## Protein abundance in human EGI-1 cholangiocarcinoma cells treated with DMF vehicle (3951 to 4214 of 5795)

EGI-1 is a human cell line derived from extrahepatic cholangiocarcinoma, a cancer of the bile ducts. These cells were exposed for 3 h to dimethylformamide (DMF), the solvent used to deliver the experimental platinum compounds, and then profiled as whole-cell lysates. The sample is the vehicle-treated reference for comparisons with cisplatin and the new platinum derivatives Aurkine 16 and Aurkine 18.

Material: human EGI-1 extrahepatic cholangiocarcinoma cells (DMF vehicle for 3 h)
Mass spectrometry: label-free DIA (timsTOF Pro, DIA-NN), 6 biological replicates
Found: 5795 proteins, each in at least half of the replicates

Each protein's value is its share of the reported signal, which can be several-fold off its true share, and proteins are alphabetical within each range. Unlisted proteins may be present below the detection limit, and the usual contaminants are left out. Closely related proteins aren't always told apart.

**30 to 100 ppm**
Gene name	Accession	Description
ABHD11	Q8NFV4	sn-1-specific diacylglycerol lipase ABHD11
ABHD16A	O95870	Phosphatidylserine lipase ABHD16A
ACAP2	Q15057	Arf-GAP with coiled-coil, ANK repeat and PH domain-containing protein 2
ACD	Q96AP0	Adrenocortical dysplasia protein homolog
ACSL4	O60488	Long-chain-fatty-acid--CoA ligase 4
AGK	Q53H12	Acylglycerol kinase, mitochondrial
AGPAT2	O15120	1-acyl-sn-glycerol-3-phosphate acyltransferase beta
AGRN	O00468	Agrin
AKAP13	Q12802	A-kinase anchor protein 13
AKAP9	Q99996	A-kinase anchor protein 9
AMBRA1	Q9C0C7	Activating molecule in BECN1-regulated autophagy protein 1
AMDHD2	Q9Y303	N-acetylglucosamine-6-phosphate deacetylase
ANKMY2	Q8IV38	Ankyrin repeat and MYND domain-containing protein 2
ANKRD28	O15084	Serine/threonine-protein phosphatase 6 regulatory ankyrin repeat subunit A
ANKRD30B	Q9BXX2	Ankyrin repeat domain-containing protein 30B
ANKRD52	Q8NB46	Serine/threonine-protein phosphatase 6 regulatory ankyrin repeat subunit C
APOO	Q9BUR5	MICOS complex subunit MIC26
ARHGAP12	Q8IWW6	Rho GTPase-activating protein 12
ARHGAP32	A7KAX9	Rho GTPase-activating protein 32
ARID4B	Q4LE39	AT-rich interactive domain-containing protein 4B
ARPP19	P56211	cAMP-regulated phosphoprotein 19
ARRB1	P49407	Beta-arrestin-1
ATG5	Q9H1Y0	Autophagy protein 5
ATP6AP2	O75787	Renin receptor
ATP6V1C1	P21283	V-type proton ATPase subunit C 1
B3GAT3	O94766	Galactosylgalactosylxylosylprotein 3-beta-glucuronosyltransferase 3
BCR	P11274	Breakpoint cluster region protein
BNIP1	Q12981	Vesicle transport protein SEC20
BPHL	Q86WA6	Serine hydrolase BPHL
C12orf57	Q99622	Protein C10
CALCOCO2	Q13137	Calcium-binding and coiled-coil domain-containing protein 2
CASK	O14936	Peripheral plasma membrane protein CASK
CCDC9	Q9Y3X0	Coiled-coil domain-containing protein 9
CCDC97	Q96F63	Coiled-coil domain-containing protein 97
CCDC9B	Q6ZUT6	Coiled-coil domain-containing protein 9B
CCND1	P24385	G1/S-specific cyclin-D1
CCZ1B/CCZ1	P86790	Vacuolar fusion protein CCZ1 homolog B
CDC16	Q13042	Cell division cycle protein 16 homolog
CDC40	O60508	Pre-mRNA-processing factor 17
CDYL	Q9Y232	Chromodomain Y-like protein
CELF2	O95319	CUGBP Elav-like family member 2
CEP55	Q53EZ4	Centrosomal protein of 55 kDa
CFAP20	Q9Y6A4	Cilia- and flagella-associated protein 20
CHAC2	Q8WUX2	Glutathione-specific gamma-glutamylcyclotransferase 2
CISD2	Q8N5K1	CDGSH iron-sulfur domain-containing protein 2
CLASP1	Q7Z460	CLIP-associating protein 1
CLP1	Q92989	Polyribonucleotide 5'-hydroxyl-kinase Clp1
CMSS1	Q9BQ75	Protein CMSS1
COG2	Q14746	Conserved oligomeric Golgi complex subunit 2
COG6	Q9Y2V7	Conserved oligomeric Golgi complex subunit 6
COMMD1	Q8N668	COMM domain-containing protein 1
COMMD9	Q9P000	COMM domain-containing protein 9
COX20	Q5RI15	Cytochrome c oxidase assembly protein COX20, mitochondrial
CPPED1	Q9BRF8	Serine/threonine-protein phosphatase CPPED1
CRTAP	O75718	Cartilage-associated protein
CTSA	P10619	Lysosomal protective protein
CYBA	P13498	Cytochrome b-245 light chain
CYRIA	Q9H0Q0	CYFIP-related Rac1 interactor A
DAB2IP	Q5VWQ8	Disabled homolog 2-interacting protein
DDB2	Q92466	DNA damage-binding protein 2
DDHD2	O94830	Triacylglycerol hydrolase DDHD2
DENND4C	Q5VZ89	DENN domain-containing protein 4C
DHRS11	Q6UWP2	Dehydrogenase/reductase SDR family member 11
DHRS7B	Q6IAN0	Dehydrogenase/reductase SDR family member 7B
DHX37	Q8IY37	Probable ATP-dependent RNA helicase DHX37
DMAP1	Q9NPF5	DNA methyltransferase 1-associated protein 1
DNAJB12	Q9NXW2	DnaJ homolog subfamily B member 12
DNAJC1	Q96KC8	DnaJ homolog subfamily C member 1
DNAJC13	O75165	DnaJ homolog subfamily C member 13
DNAJC17	Q9NVM6	DnaJ homolog subfamily C member 17
DPH2	Q9BQC3	2-(3-amino-3-carboxypropyl)histidine synthase subunit 2
DUSP4	Q13115	Dual specificity protein phosphatase 4
DYM	Q7RTS9	Dymeclin
EHBP1L1	Q8N3D4	EH domain-binding protein 1-like protein 1
EIF4EBP1	Q13541	Eukaryotic translation initiation factor 4E-binding protein 1
ELOVL1	Q9BW60	Very long chain fatty acid elongase 1
ERBB2	P04626	Receptor tyrosine-protein kinase erbB-2
FBXO22	Q8NEZ5	F-box only protein 22
FBXO7	Q9Y3I1	F-box only protein 7
FCF1	Q9Y324	rRNA-processing protein FCF1 homolog
FIBP	O43427	Acidic fibroblast growth factor intracellular-binding protein
FLYWCH2	Q96CP2	FLYWCH family member 2
FMR1	Q06787	Fragile X messenger ribonucleoprotein 1
GALNT5	Q7Z7M9	Polypeptide N-acetylgalactosaminyltransferase 5
GCAT	O75600	2-amino-3-ketobutyrate coenzyme A ligase, mitochondrial
GCFC2	P16383	Intron Large complex component GCFC2
GGA2	Q9UJY4	ADP-ribosylation factor-binding protein GGA2
GGH	Q92820	Gamma-glutamyl hydrolase
GIPC2	Q8TF65	PDZ domain-containing protein GIPC2
GLE1	Q53GS7	mRNA export factor GLE1
GOLM1	Q8NBJ4	Golgi membrane protein 1
GPAT4	Q86UL3	Glycerol-3-phosphate acyltransferase 4
GPCPD1	Q9NPB8	Glycerophosphocholine phosphodiesterase GPCPD1
GSK3A	P49840	Glycogen synthase kinase-3 alpha
GSK3B	P49841	Glycogen synthase kinase-3 beta
GTF3C2	Q8WUA4	General transcription factor 3C polypeptide 2
HDHD3	Q9BSH5	Haloacid dehalogenase-like hydrolase domain-containing protein 3
HECTD3	Q5T447	E3 ubiquitin-protein ligase HECTD3
HIF1AN	Q9NWT6	Hypoxia-inducible factor 1-alpha inhibitor
HIRIP3	Q9BW71	HIRA-interacting protein 3
HLTF	Q14527	Helicase-like transcription factor
HPS6	Q86YV9	BLOC-2 complex member HPS6
HSP90AA4P	Q58FG1	Putative heat shock protein HSP 90-alpha A4
ICMT	O60725	Protein-S-isoprenylcysteine O-methyltransferase
IFIT3	O14879	Interferon-induced protein with tetratricopeptide repeats 3
INO80E	Q8NBZ0	INO80 complex subunit E
INTS9	Q9NV88	Integrator complex subunit 9
IRF2BPL	Q9H1B7	Probable E3 ubiquitin-protein ligase IRF2BPL
ITGB5	P18084	Integrin beta-5
JADE1	Q6IE81	Protein Jade-1
JAGN1	Q8N5M9	Protein jagunal homolog 1
KANK1	Q14678	KN motif and ankyrin repeat domain-containing protein 1
KDM3B	Q7LBC6	Lysine-specific demethylase 3B
KIF23	Q02241	Kinesin-like protein KIF23
KTI12	Q96EK9	Protein KTI12 homolog
KYNU	Q16719	Kynureninase
LMAN2L	Q9H0V9	VIP36-like protein
LRCH1	Q9Y2L9	Leucine-rich repeat and calponin homology domain-containing protein 1
LRRC20	Q8TCA0	Leucine-rich repeat-containing protein 20
MAP3K7	O43318	Mitogen-activated protein kinase kinase kinase 7
MBP	P02686	Myelin basic protein
MDP1	Q86V88	Magnesium-dependent phosphatase 1
MED8	Q96G25	Mediator of RNA polymerase II transcription subunit 8
MEPCE	Q7L2J0	7SK snRNA methylphosphate capping enzyme
MFN2	O95140	Mitofusin-2
MIA3	Q5JRA6	Transport and Golgi organization protein 1 homolog
MIER1	Q8N108	Mesoderm induction early response protein 1
MKLN1	Q9UL63	Muskelin
MLF2	Q15773	Myeloid leukemia factor 2
MLST8	Q9BVC4	Target of rapamycin complex subunit LST8
MRPL40	Q9NQ50	Large ribosomal subunit protein mL40
MRPS30	Q9NP92	Large ribosomal subunit protein mL65
MRPS33	Q9Y291	Small ribosomal subunit protein mS33
MYO5B	Q9ULV0	Unconventional myosin-Vb
MYO5C	Q9NQX4	Unconventional myosin-Vc
NACC1	Q96RE7	Nucleus accumbens-associated protein 1
NCOR2	Q9Y618	Nuclear receptor corepressor 2
NDUFA1	O15239	NADH dehydrogenase [ubiquinone] 1 alpha subcomplex subunit 1
NDUFB9	Q9Y6M9	NADH dehydrogenase [ubiquinone] 1 beta subcomplex subunit 9
NDUFS5	O43920	NADH dehydrogenase [ubiquinone] iron-sulfur protein 5
NFE2L3	Q9Y4A8	Nuclear factor erythroid 2-related factor 3
NGLY1	Q96IV0	Peptide-N(4)-(N-acetyl-beta-glucosaminyl)asparagine amidase
NOTCH2	Q04721	Neurogenic locus notch homolog protein 2
NQO1	P15559	NAD(P)H dehydrogenase [quinone] 1
NSRP1	Q9H0G5	Nuclear speckle splicing regulatory protein 1
NVL	O15381	Nuclear valosin-containing protein-like
OSBPL2	Q9H1P3	Oxysterol-binding protein-related protein 2
PDCD2L	Q9BRP1	Programmed cell death protein 2-like
PDPR	Q8NCN5	Pyruvate dehydrogenase phosphatase regulatory subunit, mitochondrial
PLEKHF2	Q9H8W4	Pleckstrin homology domain-containing family F member 2
POMK	Q9H5K3	Protein O-mannose kinase
PPP1R9B	Q96SB3	Neurabin-2
PPP2R5A	Q15172	Serine/threonine-protein phosphatase 2A 56 kDa regulatory subunit alpha isoform
PPP6R2	O75170	Serine/threonine-protein phosphatase 6 regulatory subunit 2
PRKAB1	Q9Y478	5'-AMP-activated protein kinase subunit beta-1
PRKD2	Q9BZL6	Serine/threonine-protein kinase D2
PRPF38B	Q5VTL8	Pre-mRNA-splicing factor 38B
PYGM	P11217	Glycogen phosphorylase, muscle form
QSOX1	O00391	Sulfhydryl oxidase 1
RABEP1	Q15276	Rab GTPase-binding effector protein 1
RASAL2	Q9UJF2	Ras GTPase-activating protein nGAP
RBBP6	Q7Z6E9	E3 ubiquitin-protein ligase RBBP6
RBM5	P52756	RNA-binding protein 5
RCC1L	Q96I51	RCC1-like G exchanging factor-like protein
REEP6	Q96HR9	Receptor expression-enhancing protein 6
RIGI	O95786	Antiviral innate immune response receptor RIG-I
RNGTT	O60942	mRNA-capping enzyme
ROCK1	Q13464	Rho-associated protein kinase 1
RRAD	P55042	GTP-binding protein RAD
RREB1	Q92766	Ras-responsive element-binding protein 1
RWDD4	Q6NW29	RWD domain-containing protein 4
RXRB	P28702	Retinoic acid receptor RXR-beta
SEC24D	O94855	Protein transport protein Sec24D
SIRT1	Q96EB6	NAD-dependent protein deacetylase sirtuin-1
SLC30A9	Q6PML9	Proton-coupled zinc antiporter SLC30A9, mitochondrial
SLC4A7	Q9Y6M7	Sodium bicarbonate cotransporter 3
STX16	O14662	Syntaxin-16
STX8	Q9UNK0	Syntaxin-8
SURF1	Q15526	Surfeit locus protein 1
TAPT1	Q6NXT6	Transmembrane anterior posterior transformation protein 1 homolog
TASOR	Q9UK61	Protein TASOR
TBC1D13	Q9NVG8	TBC1 domain family member 13
TBC1D23	Q9NUY8	TBC1 domain family member 23
TERF2	Q15554	Telomeric repeat-binding factor 2
TFIP11	Q9UBB9	Tuftelin-interacting protein 11
TIA1	P31483	Cytotoxic granule associated RNA binding protein TIA1
TIGAR	Q9NQ88	Fructose-2,6-bisphosphatase TIGAR
TOR1A	O14656	Torsin-1A
TSPAN1	O60635	Tetraspanin-1
UBE2T	Q9NPD8	Ubiquitin-conjugating enzyme E2 T
UBE4B	O95155	Ubiquitin conjugation factor E4 B
URGCP	Q8TCY9	Up-regulator of cell proliferation
USP36	Q9P275	Ubiquitin carboxyl-terminal hydrolase 36
VAMP7	P51809	Vesicle-associated membrane protein 7
VANGL1	Q8TAA9	Vang-like protein 1
VARS2	Q5ST30	Valine--tRNA ligase, mitochondrial
VPS11	Q9H270	Vacuolar protein sorting-associated protein 11 homolog
VTI1B	Q9UEU0	Vesicle transport through interaction with t-SNAREs homolog 1B
WDR11	Q9BZH6	WD repeat-containing protein 11
YEATS2	Q9ULM3	YEATS domain-containing protein 2
YTHDF1	Q9BYJ9	YTH domain-containing family protein 1
ZC3H7B	Q9UGR2	Zinc finger CCCH domain-containing protein 7B
ZC3HC1	Q86WB0	Zinc finger C3HC-type protein 1
ZDHHC13	Q8IUH4	Palmitoyltransferase ZDHHC13
ZNF638	Q14966	Zinc finger protein 638
ZNHIT2	Q9UHR6	Zinc finger HIT domain-containing protein 2

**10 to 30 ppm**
Symbol	Protein id	Protein
ACSS2	Q9NR19	Acetyl-coenzyme A synthetase, cytoplasmic
ADAM15	Q13444	Disintegrin and metalloproteinase domain-containing protein 15
ARHGEF11	O15085	Rho guanine nucleotide exchange factor 11
AVL9	Q8NBF6	Late secretory pathway protein AVL9 homolog
CEP41	Q9BYV8	Centrosomal protein of 41 kDa
CFAP298	P57076	Cilia- and flagella-associated protein 298
CLIP2	Q9UDT6	CAP-Gly domain-containing linker protein 2
COMMD8	Q9NX08	COMM domain-containing protein 8
CTH	P32929	Cystathionine gamma-lyase
DCAKD	Q8WVC6	Dephospho-CoA kinase domain-containing protein
DCK	P27707	Deoxycytidine kinase
DDX31	Q9H8H2	ATP-dependent DNA helicase DDX31
GCC1	Q96CN9	GRIP and coiled-coil domain-containing protein 1
GNAI1	P63096	Guanine nucleotide-binding protein G(i) subunit alpha-1
GRHL2	Q6ISB3	Grainyhead-like protein 2 homolog
GRIPAP1	Q4V328	GRIP1-associated protein 1
HOOK3	Q86VS8	Protein Hook homolog 3
ITPR1	Q14643	Inositol 1,4,5-trisphosphate-gated calcium channel ITPR1
JPH1	Q9HDC5	Junctophilin-1
LTV1	Q96GA3	Protein LTV1 homolog
MAN1A2	O60476	Mannosyl-oligosaccharide 1,2-alpha-mannosidase IB
MAN1B1	Q9UKM7	Endoplasmic reticulum mannosyl-oligosaccharide 1,2-alpha-mannosidase
MAP2K4	P45985	Dual specificity mitogen-activated protein kinase kinase 4
MFN1	Q8IWA4	Mitofusin-1
MIX23	Q4VC31	Protein MIX23
MRPL34	Q9BQ48	Large ribosomal subunit protein bL34m
MSLN	Q13421	Mesothelin
NARS2	Q96I59	Asparaginyl-tRNA synthetase
NFYB	P25208	Nuclear transcription factor Y subunit beta
NUP58	Q9BVL2	Nucleoporin p58/p45
OS9	Q13438	Protein OS-9
PARP12	Q9H0J9	Protein mono-ADP-ribosyltransferase PARP12
PASK	Q96RG2	PAS domain-containing serine/threonine-protein kinase
PAXBP1	Q9Y5B6	PAX3- and PAX7-binding protein 1
PIK3R4	Q99570	Phosphoinositide 3-kinase regulatory subunit 4
PKIB	Q9C010	cAMP-dependent protein kinase inhibitor beta
PLXNA1	Q9UIW2	Plexin-A1
PTPRA	P18433	Receptor-type tyrosine-protein phosphatase alpha
RABAC1	Q9UI14	Prenylated Rab acceptor protein 1
RFT1	Q96AA3	Man(5)GlcNAc(2)-PP-dolichol translocation protein RFT1
RHOT1	Q8IXI2	Mitochondrial Rho GTPase 1
RUSC1	Q9BVN2	AP-4 complex accessory subunit RUSC1
SELENOO	Q9BVL4	Protein adenylyltransferase SelO, mitochondrial
STX12	Q86Y82	Syntaxin-12
SUN1	O94901	SUN domain-containing protein 1
SUSD2	Q9UGT4	Sushi domain-containing protein 2
TAX1BP1	Q86VP1	Tax1-binding protein 1
TET1	Q8NFU7	Methylcytosine dioxygenase TET1
TIMM8A	O60220	Mitochondrial import inner membrane translocase subunit Tim8 A
TLN2	Q9Y4G6	Talin-2
TNFRSF10A	O00220	Tumor necrosis factor receptor superfamily member 10A
TP53BP2	Q13625	Apoptosis-stimulating of p53 protein 2
UBE2E2	Q96LR5	Ubiquitin-conjugating enzyme E2 E2
UBE3C	Q15386	Ubiquitin-protein ligase E3C
URB1	O60287	Nucleolar pre-ribosomal-associated protein 1
VPS51	Q9UID3	Vacuolar protein sorting-associated protein 51 homolog
YJU2	Q9BW85	Splicing factor YJU2
ZWINT	O95229	Outer kinetochore KNL1 complex subunit ZWINT